== Protein disulfide-isomerase A4 (pdia4), Danio rerio ==

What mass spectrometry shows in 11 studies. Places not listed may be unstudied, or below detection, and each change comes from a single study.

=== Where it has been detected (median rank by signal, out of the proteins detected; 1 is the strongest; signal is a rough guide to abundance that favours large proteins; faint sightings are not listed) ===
• sperm: no. 140 of 4700 (1 study)
• embryo: no. 140 of 1500 (3 studies, 51 to 150)
• liver: no. 100 of 700 (1 study)
• larval trunk: no. 320 of 5700 (1 study)
• larva: no. 160 of 1300 (1 study)
• endothelial cells: no. 360 of 2000 (1 study)
• testis: no. 290 of 1100 (1 study)
• atrium: no. 820 of 5300 (1 study)
• PAC2 cells: no. 910 of 6400 (1 study)
• ventricle: no. 1000 of 5000 (1 study)
• eye: no. 940 of 2700 (1 study)